**Nipsnap2 Protein NipSnap homolog 2, Mus musculus (entries 1 to 220 of 440)**

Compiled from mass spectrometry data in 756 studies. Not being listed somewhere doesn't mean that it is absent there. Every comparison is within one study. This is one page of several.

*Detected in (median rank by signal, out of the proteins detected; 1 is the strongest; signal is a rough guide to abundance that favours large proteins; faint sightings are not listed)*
- left ventricle; rank 130 of 4700 (6 studies, 69 to 230)
- right ventricle; rank 140 of 4800 (4 studies, 120 to 250)
- soleus muscle; rank 120 of 3500 (8 studies, middle half 110 to 130)
- right atrium; rank 160 of 5500 (2 studies, 100 to 210)
- left atrium; rank 150 of 5300 (2 studies, 110 to 200)
- heart; rank 130 of 3300 (39 studies, middle half 110 to 190)
- germinal vesicle oocytes; rank 140 of 3800 (2 studies)
- extensor digitorum longus muscle; rank 140 of 3400 (2 studies, 130 to 150)
- skeletal muscle fibers; rank 98 of 1700 (2 studies, 94 to 100)
- muscle; rank 160 of 3500 (3 studies, 160 to 260)
- late 2-cell embryo; rank 200 of 5200 (2 studies, 180 to 220)
- heart infarct border zone; rank 150 of 2900 (1 study)
- late 1-cell embryo; rank 210 of 5200 (2 studies, 180 to 230)
- rectus femoris muscle; rank 150 of 2700 (1 study)
- heart left ventricle; rank 140 of 2200 (7 studies, 84 to 270)
- morula; rank 150 of 2400 (4 studies, 92 to 230)
- skeletal muscle; rank 180 of 3200 (17 studies, middle half 120 to 270)
- quadriceps muscle; rank 180 of 3100 (3 studies, 160 to 210)
- metaphase II oocytes; rank 140 of 1600 (1 study)
- MII oocytes; rank 240 of 5200 (3 studies, 190 to 340)
- diaphragm; rank 300 of 6100 (1 study)
- cardiomyocytes; rank 150 of 1600 (4 studies, 120 to 220)
- oocytes and preimplantation embryos; rank 200 of 2600 (1 study)
- tibialis anterior muscle; rank 170 of 1900 (4 studies, 100 to 210)
- 2-cell embryo; rank 170 of 1800 (2 studies, 110 to 230)
- gastrocnemius muscle; rank 200 of 2300 (8 studies, middle half 170 to 220)
- triceps brachii muscle; rank 180 of 2000 (1 study)
- 8-cell embryo; rank 200 of 1900 (4 studies, 99 to 220)
- 1-cell embryo; rank 200 of 2000 (2 studies, 130 to 280)
- submandibular gland; rank 300 of 3900 (1 study)
- oocytes; rank 220 of 2000 (7 studies, 120 to 390)
- blastocyst; rank 330 of 4200 (5 studies, 150 to 1600)
- 4-cell embryo; rank 210 of 1700 (4 studies, 99 to 230)
- pancreas; rank 450 of 7400 (2 studies, 410 to 500)
- cardiac outflow tract; rank 430 of 6200 (1 study)
- muscle-tendon junction; rank 330 of 3400 (1 study)
- plantaris muscle; rank 99 of 300 (1 study)
- flexor digitorum brevis muscle; rank 240 of 1700 (1 study)
- adipose tissue; rank 490 of 6500 (1 study)
- pancreatic islets; rank 490 of 5900 (5 studies, 400 to 750)
- brain endothelial cells; rank 420 of 4300 (5 studies, 270 to 640)
- kidney glomerulus; rank 660 of 8800 (1 study)
- brown adipose tissue; rank 490 of 4300 (11 studies, middle half 420 to 610)
- brainstem; rank 540 of 5000 (2 studies, 390 to 690)
- stomach; rank 680 of 7700 (3 studies, 640 to 1200)
- primary neurons; rank 750 of 9200 (1 study)
- sublingual gland; rank 490 of 3900 (1 study)
- prefrontal cortex; rank 600 of 5600 (4 studies, 270 to 790)
- kidney; rank 570 of 5100 (27 studies, middle half 460 to 710)
- splenic red pulp macrophages; rank 660 of 6400 (1 study)
- corpus callosum; rank 600 of 5100 (2 studies, 510 to 680)
- brain; rank 570 of 4700 (46 studies, middle half 450 to 820)
- kidney tubules; rank 650 of 6100 (2 studies, 650 to 660)
- reprogrammed hepatocytes; rank 520 of 3800 (1 study)
- neural retina; rank 680 of 6200 (2 studies, 550 to 800)
- spinal cord stem cell cultures; rank 600 of 4900 (1 study)
- Y1 cells; rank 500 of 3400 (1 study)
- hippocampus; rank 580 of 4200 (44 studies, middle half 450 to 740)
- peritoneal macrophages; rank 750 of 6800 (1 study)
- Purkinje cells; rank 470 of 2600 (1 study)
- striatum; rank 640 of 4700 (11 studies, middle half 480 to 750)
- cerebellum; rank 540 of 3400 (13 studies, middle half 400 to 870)
- gastric epithelial cells; rank 620 of 4400 (1 study)
- peritoneal mast cells; rank 650 of 4700 (1 study)
- retina; rank 530 of 3000 (16 studies, middle half 450 to 930)
- orthotopic ovarian tumor; rank 290 of 930 (1 study)
- thoracic aorta; rank 860 of 7900 (1 study)
- large intestine; rank 830 of 7300 (1 study)
- cultured hippocampal neurons; rank 650 of 4400 (1 study)
- dorsal root ganglion; rank 880 of 7900 (3 studies, 660 to 1700)
- suprachiasmatic nucleus; rank 390 of 1500 (1 study)
- thalamus; rank 720 of 5200 (2 studies, 600 to 850)
- cerebral cortex; rank 680 of 4500 (15 studies, middle half 630 to 1000)
- microglia; rank 790 of 6000 (9 studies, middle half 610 to 880)
- medial prefrontal cortex; rank 510 of 2400 (1 study)
- type II pneumocytes; rank 420 of 1600 (1 study)
- cortical cultures; rank 690 of 4200 (1 study)
- tendon; rank 640 of 3600 (1 study)
- cortical cultures (Mus musculus with Human alphaherpesvirus 1); rank 680 of 4100 (1 study)
- sperm; rank 690 of 4200 (3 studies, 680 to 1200)
- olfactory bulb; rank 650 of 3600 (3 studies, 440 to 880)
- frontal cortex; rank 720 of 4200 (3 studies, 620 to 1000)
- ventral tegmental area; rank 640 of 3200 (1 study)
- forebrain excitatory neurons; rank 790 of 4700 (1 study)
- gonadal white adipocytes; rank 1000 of 7600 (1 study)
- neural stem cells; rank 750 of 4000 (3 studies, 720 to 3100)
- lung fibroblasts; rank 1000 of 7100 (1 study)
- subcutaneous adipose tissue; rank 940 of 6200 (2 studies, 910 to 970)
- lung; rank 900 of 5700 (19 studies, middle half 700 to 1400)
- cortex; rank 700 of 3400 (4 studies, 550 to 1400)
- hypothalamus; rank 730 of 3600 (8 studies, middle half 690 to 1300)
- subcutaneous white adipose tissue; rank 960 of 6100 (3 studies, 820 to 980)
- sciatic nerve; rank 980 of 6400 (5 studies, 630 to 1300)
- circle of Willis; rank 780 of 4000 (1 study)
- spinal cord macrophages; rank 1200 of 8400 (1 study)
- nucleus accumbens; rank 520 of 1700 (4 studies, 350 to 950)
- intestinal epithelial cells; rank 1100 of 7300 (1 study)
- distal colon; rank 990 of 6000 (1 study)
- Hepa 1-6 cells; rank 1100 of 7800 (1 study)
- spinal cord; rank 730 of 3300 (5 studies, 460 to 1100)
- glomerulus; rank 940 of 5100 (4 studies, 470 to 1200)
- proximal colon; rank 1000 of 5900 (1 study)
- C2C12 myotubes; rank 800 of 3700 (4 studies, 310 to 1300)
- forebrain; rank 920 of 4700 (2 studies, 790 to 1000)
- gonadal adipose tissue; rank 1100 of 6400 (1 study)
- kidney (Mus musculus with Mouse kidney parvovirus); rank 620 of 2100 (1 study)
- paw skin; rank 1200 of 6900 (2 studies, 1000 to 1300)
- embryonic heart ventricle; rank 310 of 500 (1 study)
- bone marrow; rank 1100 of 6200 (3 studies, 670 to 1500)
- hippocampal neurons; rank 1200 of 7300 (2 studies)
- ovary; rank 1200 of 6900 (2 studies, 850 to 1500)
- mesangial cells; rank 840 of 3500 (1 study)
- alveolar type 2 cells; rank 870 of 3700 (1 study)
- neuroblastoma tumor; rank 1300 of 8200 (2 studies, 870 to 1800)
- epididymal white adipose tissue; rank 1000 of 4800 (5 studies, 870 to 1500)
- colon epithelial cells; rank 1100 of 5800 (4 studies, 340 to 2000)
- testis; rank 1200 of 5900 (7 studies, 620 to 1700)
- skin; rank 1100 of 5100 (2 studies, 710 to 1500)
- caudate putamen; rank 600 of 1500 (1 study)
- medial forebrain bundle; rank 600 of 1500 (1 study)
- cone photoreceptors; rank 530 of 1100 (1 study)
- ventral mesencephalon; rank 620 of 1500 (1 study)
- astrocytes; rank 1300 of 6800 (2 studies, 170 to 2500)
- motor cortex; rank 740 of 2100 (1 study)
- aorta; rank 980 of 3600 (5 studies, 870 to 1300)
- aortic root; rank 810 of 2400 (1 study)
- trachea; rank 590 of 1300 (1 study)
- thymus; rank 1500 of 7800 (3 studies, 1400 to 1600)
- colon epithelium (Mus musculus with Citrobacter rodentium); rank 1300 of 6300 (1 study)
- cortical thymic epithelial cells; rank 910 of 2900 (1 study)
- GT1-7 cells; rank 1000 of 3700 (1 study)
- pancreatic epithelial cells; rank 1200 of 5400 (1 study)
- hippocampal CA pyramidal cell layer; rank 1000 of 3800 (1 study)
- cecum; rank 1100 of 4200 (1 study)
- kidney medullary cells; rank 1100 of 4200 (1 study)
- jejunum; rank 1300 of 5400 (3 studies, 580 to 1900)
- kidney cortex; rank 720 of 1700 (1 study)
- cortico-hippocampal neurons; rank 1100 of 3800 (1 study)
- mIMCD-3 cells; rank 1300 of 5100 (2 studies, 1200 to 1300)
- cultured microglia; rank 1500 of 7000 (1 study)
- glomerular endothelial cells; rank 1100 of 4000 (1 study)
- small intestine epithelium; rank 1200 of 4200 (2 studies, 1000 to 1300)
- mixed forebrain culture; rank 1000 of 3300 (1 study)
- liver sinusoidal endothelial cells; rank 1500 of 6500 (1 study)
- MEF cells; rank 1300 of 5100 (1 study)
- full-grown oocytes; rank 1100 of 3200 (2 studies, 430 to 1700)
- marginal zone B cells; rank 1300 of 4900 (1 study)
- splenic marginal zone B cells; rank 1300 of 4900 (1 study)
- dentate gyrus; rank 1200 of 3800 (2 studies, 740 to 1600)
- EpH4 cells; rank 810 of 1800 (1 study)
- visceral adipose tissue; rank 1500 of 6300 (2 studies, 1200 to 1900)
- lens; rank 1100 of 3100 (2 studies, 900 to 1200)
- C2C12 cells; rank 1500 of 6100 (2 studies, 1100 to 1900)
- cortical neurons; rank 1400 of 5200 (8 studies, middle half 1300 to 1700)
- superior mesenteric artery; rank 950 of 2400 (1 study)
- primary myoblasts; rank 1400 of 5000 (2 studies, 1000 to 1700)
- CD4+ T cells; rank 1600 of 6600 (8 studies, middle half 1200 to 2200)
- small cell lung cancer cells; rank 1500 of 5700 (1 study)
- B cells; rank 1600 of 6000 (3 studies, 670 to 2800)
- dentate gyrus granule cell layer; rank 1200 of 3700 (1 study)
- 3T3-L1 adipocytes; rank 960 of 2200 (1 study)
- colon; rank 1300 of 3900 (9 studies, middle half 1200 to 1700)
- hepatoma cells; rank 1900 of 8600 (1 study)
- forepaw; rank 1200 of 3500 (1 study)
- back skin; rank 1300 of 3600 (1 study)
- ear dermis; rank 930 of 2000 (1 study)
- embryonic cerebral cortex; rank 1700 of 6200 (2 studies, 1500 to 1900)
- Paneth cells (Mus musculus with Salmonella enterica); rank 1400 of 4600 (1 study)
- intestine; rank 1400 of 4500 (3 studies, 1400 to 1800)
- prostate; rank 1200 of 3100 (2 studies)
- peritoneal exudate cells; rank 1500 of 4700 (1 study)
- alveolar macrophages; rank 1400 of 4000 (1 study)
- lacrimal gland; rank 840 of 1500 (1 study)
- spleen B cells; rank 1700 of 5900 (2 studies, 1600 to 1800)
- pulmonary artery smooth muscle cells; rank 1000 of 2200 (1 study)
- ileum; rank 1400 of 3800 (2 studies, 1000 to 1800)
- Paneth cells; rank 1500 of 4600 (1 study)
- γδT17 cells; rank 1700 of 6100 (1 study)
- spleen; rank 1900 of 7500 (9 studies, middle half 1800 to 2100)
- pelvis; rank 1800 of 6100 (1 study)
- osteoclasts; rank 1300 of 3400 (1 study)
- cancer-associated fibroblasts; rank 1700 of 5500 (1 study)
- middle cerebral artery; rank 740 of 1100 (1 study)
- MIN6 cells; rank 1700 of 5600 (2 studies, 1100 to 2300)
- urine; rank 1000 of 2000 (1 study)
- lung tumor; rank 1600 of 5000 (2 studies, 1500 to 1700)
- B16-F10 cells; rank 2000 of 7400 (1 study)
- MH22a cells; rank 1900 of 6300 (1 study)
- cortical GFP-negative cells; rank 1500 of 3900 (2 studies)
- blood myeloid cells; rank 1900 of 6000 (1 study)
- calvarial osteoblasts; rank 1700 of 4800 (1 study)
- hepatocytes; rank 2000 of 6600 (3 studies, 1000 to 2700)
- glomeruli; rank 2400 of 9700 (1 study)
- bEnd.3 cells; rank 1800 of 5300 (2 studies, 1400 to 2100)
- back skin dermis; rank 1100 of 1900 (1 study)
- spinal cord neural stem cells; rank 1800 of 5400 (1 study)
- tenocytes; rank 2000 of 6200 (1 study)
- bone marrow-derived macrophages; rank 1700 of 4300 (10 studies, middle half 1300 to 2000)
- embryonic fibroblasts; rank 2100 of 6400 (19 studies, middle half 1500 to 2400)
- LM3 cells; rank 2000 of 5800 (1 study)
- colon enterocytes; rank 1000 of 1500 (1 study)
- cerebral microvessels; rank 1200 of 2300 (1 study)
- lung neutrophils; rank 1600 of 4000 (2 studies, 1300 to 2000)
- Th2 cells; rank 2200 of 7100 (1 study)
- spleen T cells; rank 1500 of 3300 (1 study)
- mini-oocytes; rank 2000 of 6000 (1 study)
- MutuDC cells; rank 2100 of 6400 (1 study)
- blood basophils; rank 1600 of 3700 (1 study)
- hippocampal slice culture; rank 1100 of 1700 (1 study)
- Neuro-2a cells; rank 2200 of 6900 (3 studies, 1900 to 2300)
- midbrain; rank 1900 of 5100 (1 study)
- intestinal crypts; rank 1700 of 3800 (2 studies, 1600 to 1700)
- Hoxb8-derived macrophages; rank 2000 of 5100 (2 studies, 1600 to 2400)
- macrophages; rank 2100 of 5500 (2 studies, 1700 to 2400)
- forearm bone; rank 2200 of 6400 (1 study)
- colon absorptive progenitor cells; rank 1100 of 1600 (1 study)
- liver endothelial cells; rank 1800 of 4100 (1 study)
- muscle stem cells; rank 2200 of 5900 (2 studies, 930 to 3400)
- B16 cells; rank 2100 of 5600 (1 study)
- spermatogonia; rank 2400 of 7300 (1 study)